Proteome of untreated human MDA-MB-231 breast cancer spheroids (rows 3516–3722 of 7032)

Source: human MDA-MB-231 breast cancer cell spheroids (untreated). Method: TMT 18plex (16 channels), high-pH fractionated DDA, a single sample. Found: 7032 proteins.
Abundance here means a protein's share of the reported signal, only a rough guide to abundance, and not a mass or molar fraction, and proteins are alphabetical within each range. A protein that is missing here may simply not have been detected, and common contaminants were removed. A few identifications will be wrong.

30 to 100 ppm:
symbol	protein_name
ABCB6	ATP-binding cassette sub-family B member 6
ABI1	Abl interactor 1
ADI1	Acireductone dioxygenase
AGAP3	Arf-GAP with GTPase, ANK repeat and PH domain-containing protein 3
AGPAT3	1-acyl-sn-glycerol-3-phosphate acyltransferase gamma
ANAPC2	Anaphase-promoting complex subunit 2
ANAPC5	Anaphase-promoting complex subunit 5
ARAP1	Arf-GAP with Rho-GAP domain, ANK repeat and PH domain-containing protein 1
ARMC1	Armadillo repeat-containing protein 1
ARMCX1	Armadillo repeat-containing X-linked protein 1
ASMTL	Probable bifunctional dTTP/UTP pyrophosphatase/methyltransferase protein
ATF1	Cyclic AMP-dependent transcription factor ATF-1
ATRN	Attractin
AVL9	Late secretory pathway protein AVL9 homolog
BAZ1A	Bromodomain adjacent to zinc finger domain protein 1A
BRAT1	Integrator complex assembly factor BRAT1
CCDC90B	Coiled-coil domain-containing protein 90B, mitochondrial
CCDC9B	Coiled-coil domain-containing protein 9B
CDK12	Cyclin-dependent kinase 12
CDK9	Cyclin-dependent kinase 9
CEBPB	CCAAT/enhancer-binding protein beta
CELSR2	Cadherin EGF LAG seven-pass G-type receptor 2
CFAP20	Cilia- and flagella-associated protein 20
CGNL1	Cingulin-like protein 1
CIAO1	Probable cytosolic iron-sulfur protein assembly protein CIAO1
CLMN	Calmin
COQ6	Ubiquinone biosynthesis monooxygenase COQ6, mitochondrial
COX15	Heme A synthase COX15
COX7A2L	Cytochrome c oxidase subunit 7A2-like, mitochondrial
CSNK1G1	Casein kinase I isoform gamma-1
CWC27	Spliceosome-associated protein CWC27 homolog
CYP20A1	Cytochrome P450 20A1
CYP51A1	Lanosterol 14-alpha demethylase
DAG1	Dystroglycan 1
DCAF7	DDB1- and CUL4-associated factor 7
DCBLD2	Discoidin, CUB and LCCL domain-containing protein 2
DHX8	ATP-dependent RNA helicase DHX8
DIS3L2	DIS3-like exonuclease 2
DPAGT1	UDP-N-acetylglucosamine--dolichyl-phosphate N-acetylglucosaminephosphotransferase
DPCD	Protein DPCD
EI24	Etoposide-induced protein 2.4 homolog
ELP6	Elongator complex protein 6
EMG1	Ribosomal RNA small subunit methyltransferase NEP1
EPHB4	Ephrin type-B receptor 4
EPHX2	Bifunctional epoxide hydrolase 2
EVI5	Ecotropic viral integration site 5 protein homolog
FADD	FAS-associated death domain protein
FARS2	Phenylalanine--tRNA ligase, mitochondrial
FASTKD5	FAST kinase domain-containing protein 5, mitochondrial
FAT1	Protocadherin Fat 1
FYTTD1	UAP56-interacting factor
GALC	Galactocerebrosidase
GCC1	GRIP and coiled-coil domain-containing protein 1
GDAP2	Ganglioside-induced differentiation-associated protein 2
GNB4	Guanine nucleotide-binding protein subunit beta-4
GNG12	Guanine nucleotide-binding protein G(I)/G(S)/G(O) subunit gamma-12
GNPAT	Dihydroxyacetone phosphate acyltransferase
GOLM2	Protein GOLM2
GOSR2	Golgi SNAP receptor complex member 2
GRK2	Beta-adrenergic receptor kinase 1
GTF3C5	General transcription factor 3C polypeptide 5
HABP4	Intracellular hyaluronan-binding protein 4
HCCS	Holocytochrome c-type synthase
HPF1	Histone PARylation factor 1
HSD17B7	3-keto-steroid reductase/17-beta-hydroxysteroid dehydrogenase 7
HYI	Putative hydroxypyruvate isomerase
INPP4B	Inositol polyphosphate 4-phosphatase type II
IRS1	Insulin receptor substrate 1
ISCA1	Iron-sulfur cluster assembly 1 homolog, mitochondrial
ITM2C	Integral membrane protein 2C
KATNA1	Katanin p60 ATPase-containing subunit A1
KDSR	3-ketodihydrosphingosine reductase
KEAP1	Kelch-like ECH-associated protein 1
KIAA0319L	Dyslexia-associated protein KIAA0319-like protein
KIF20A	Kinesin-like protein KIF20A
LAS1L	Ribosomal biogenesis protein LAS1L
LEMD3	Inner nuclear membrane protein Man1
LYN	Tyrosine-protein kinase Lyn
LYRM4	LYR motif-containing protein 4
MAN1A2	Mannosyl-oligosaccharide 1,2-alpha-mannosidase IB
MAN2B2	Epididymis-specific alpha-mannosidase
MAPK7	Mitogen-activated protein kinase 7
MBP	Myelin basic protein
MDP1	Magnesium-dependent phosphatase 1
MIDEAS	Mitotic deacetylase-associated SANT domain protein
MINDY1	Ubiquitin carboxyl-terminal hydrolase MINDY-1
MINK1	Misshapen-like kinase 1
MLKL	Mixed lineage kinase domain-like protein
MORF4L1	Mortality factor 4-like protein 1
MPI	Mannose-6-phosphate isomerase
MRPL30	Large ribosomal subunit protein uL30m
MRPL50	Large ribosomal subunit protein mL50
MRPS30	Large ribosomal subunit protein mL65
MSMO1	Methylsterol monooxygenase 1
MTARC2	Mitochondrial amidoxime reducing component 2
MTCL1	Microtubule cross-linking factor 1
NAGLU	Alpha-N-acetylglucosaminidase
NDFIP1	NEDD4 family-interacting protein 1
NDUFA13	NADH dehydrogenase [ubiquinone] 1 alpha subcomplex subunit 13
NDUFAF3	NADH dehydrogenase [ubiquinone] 1 alpha subcomplex assembly factor 3
NDUFB9	NADH dehydrogenase [ubiquinone] 1 beta subcomplex subunit 9
NEMP1	Nuclear envelope integral membrane protein 1
NOP53	Ribosome biogenesis protein NOP53
NR2F2	COUP transcription factor 2
NUBP2	Cytosolic Fe-S cluster assembly factor NUBP2
ORC2	Origin recognition complex subunit 2
OXCT1	Succinyl-CoA:3-ketoacid coenzyme A transferase 1, mitochondrial
PCLAF	PCNA-associated factor
PDRG1	p53 and DNA damage-regulated protein 1
PEX1	Peroxisomal ATPase PEX1
PLEKHD1	Pleckstrin homology domain-containing family D member 1
PLK1	Serine/threonine-protein kinase PLK1
PLXNA1	Plexin-A1
PMM2	Phosphomannomutase 2
POGLUT1	Protein O-glucosyltransferase 1
PPP4R1	Serine/threonine-protein phosphatase 4 regulatory subunit 1
PRIM2	DNA primase large subunit
PRMT3	Protein arginine N-methyltransferase 3
PRPF38B	Pre-mRNA-splicing factor 38B
PRRC2B	Protein PRRC2B
PTPN9	Tyrosine-protein phosphatase non-receptor type 9
RAB4B	Ras-related protein Rab-4B
RBMXL1	RNA binding motif protein, X-linked-like-1
RCL1	RNA 3'-terminal phosphate cyclase-like protein
RFT1	Man(5)GlcNAc(2)-PP-dolichol translocation protein RFT1
RNF14	E3 ubiquitin-protein ligase RNF14
RNF181	E3 ubiquitin-protein ligase RNF181
RPLP1	Large ribosomal subunit protein P1
RPRD1A	Regulation of nuclear pre-mRNA domain-containing protein 1A
SAMD9	Sterile alpha motif domain-containing protein 9
SDCBP	Syntenin-1
SEC14L2	SEC14-like protein 2
SELENOF	Selenoprotein F
SIRT1	NAD-dependent protein deacetylase sirtuin-1
SLC29A1	Equilibrative nucleoside transporter 1
SLC30A1	Proton-coupled zinc antiporter SLC30A1
SLC4A2	Anion exchange protein 2
SLC9A6	Sodium/hydrogen exchanger 6
SLC9A7	Sodium/hydrogen exchanger 7
SNAPIN	SNARE-associated protein Snapin
SNF8	Vacuolar-sorting protein SNF8
SNX7	Sorting nexin-7
SORBS2	Sorbin and SH3 domain-containing protein 2
SPEN	Msx2-interacting protein
STAMBP	STAM-binding protein
STAU2	Double-stranded RNA-binding protein Staufen homolog 2
STK4	Serine/threonine-protein kinase 4
SUMO1	Small ubiquitin-related modifier 1
SUPV3L1	ATP-dependent RNA helicase SUPV3L1, mitochondrial
TBC1D17	TBC1 domain family member 17
TBC1D5	TBC1 domain family member 5
THG1L	Probable tRNA(His) guanylyltransferase
TK2	Thymidine kinase 2, mitochondrial
TMEM245	Transmembrane protein 245
TMEM263	Transmembrane protein 263
TOR4A	Torsin-4A
TPD52L1	Tumor protein D53
TTC9C	Tetratricopeptide repeat protein 9C
TYMS	Thymidylate synthase
UBA5	Ubiquitin-like modifier-activating enzyme 5
UBA7	Ubiquitin-like modifier-activating enzyme 7
UBXN7	UBX domain-containing protein 7
UNC119B	Protein unc-119 homolog B
USP11	Ubiquitin carboxyl-terminal hydrolase 11
USP13	Ubiquitin carboxyl-terminal hydrolase 13
UTP15	U3 small nucleolar RNA-associated protein 15 homolog
UTP25	U3 small nucleolar RNA-associated protein 25 homolog
VPS8	Vacuolar protein sorting-associated protein 8 homolog
WASH2P	WAS protein family homolog 2
ZC3HAV1L	Zinc finger CCCH-type antiviral protein 1-like

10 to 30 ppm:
gene	name
AAGAB	Alpha- and gamma-adaptin-binding protein p34
ASAP2	Arf-GAP with SH3 domain, ANK repeat and PH domain-containing protein 2
CAMSAP2	Calmodulin-regulated spectrin-associated protein 2
CANT1	Soluble calcium-activated nucleotidase 1
CDC123	Translation initiation factor eIF2 assembly protein
CEMIP	Cell migration-inducing and hyaluronan-binding protein
CHPF2	Chondroitin sulfate glucuronyltransferase
CTBP1	C-terminal-binding protein 1
DMAP1	DNA methyltransferase 1-associated protein 1
DNAJB12	DnaJ homolog subfamily B member 12
EIF2AK4	eIF-2-alpha kinase GCN2
FCHO2	F-BAR domain only protein 2
GTF2E1	General transcription factor IIE subunit 1
HERC5	E3 ISG15--protein ligase HERC5
KIF3A	Kinesin-like protein KIF3A
KYNU	Kynureninase
LIN7C	Protein lin-7 homolog C
MEAF6	Chromatin modification-related protein MEAF6
MRPS16	Small ribosomal subunit protein bS16m
MT-ND1	NADH-ubiquinone oxidoreductase chain 1
NME7	Nucleoside diphosphate kinase homolog 7
NRDE2	Nuclear exosome regulator NRDE2
PARS2	Probable proline--tRNA ligase, mitochondrial
PIN1	Peptidyl-prolyl cis-trans isomerase NIMA-interacting 1
PREPL	Prolyl endopeptidase-like
RIMOC1	RAB7A-interacting MON1-CCZ1 complex subunit 1
RPS6KB1	Ribosomal protein S6 kinase beta-1
SH2D4A	SH2 domain-containing protein 4A
SLC30A7	Zinc transporter 7
SNAP23	Synaptosomal-associated protein 23
STRN3	Striatin-3
TK1	Thymidine kinase, cytosolic
TMEM209	Transmembrane protein 209
TRAPPC10	Trafficking protein particle complex subunit 10
UFM1	Ubiquitin-fold modifier 1
VANGL1	Vang-like protein 1
ZFP91	E3 ubiquitin-protein ligase ZFP91